## PAF C-18

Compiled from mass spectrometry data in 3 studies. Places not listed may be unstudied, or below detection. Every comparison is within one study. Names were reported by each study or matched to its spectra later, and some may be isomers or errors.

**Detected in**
blood plasma (Homo sapiens); 1 study
liver (Macaca fascicularis); 1 study
hepatic portal vein serum (Macaca fascicularis); 1 study
liver (Mus musculus); 1 study

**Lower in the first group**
pancreatic cancer vs healthy [human blood plasma]: 1.7× (n=104)